Title: Equus caballus HDLBP Vigilin

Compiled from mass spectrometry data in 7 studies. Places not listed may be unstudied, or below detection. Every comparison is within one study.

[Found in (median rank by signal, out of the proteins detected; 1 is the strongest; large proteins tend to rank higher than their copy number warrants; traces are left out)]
- myofibroblasts: #160 of 3200 (1 study)
- superficial digital flexor tendon: #850 of 4600 (1 study)
- articular cartilage: #720 of 3000 (1 study)
- right atrium: #950 of 4800 (1 study)
- common digital extensor tendon: #860 of 3800 (1 study)
- right ventricle: #1100 of 4600 (1 study)
- deep digital flexor tendon: #1000 of 3900 (1 study)
- left ventricle: #1100 of 4500 (1 study)
- endometrium: #980 of 2000 (1 study)
- left atrium: #1300 of 3500 (2 studies, 1000 to 1600)

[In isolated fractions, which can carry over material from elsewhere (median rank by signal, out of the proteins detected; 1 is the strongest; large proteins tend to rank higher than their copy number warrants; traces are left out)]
- superficial digital flexor tendon, fascicles: #57 of 230 (1 study)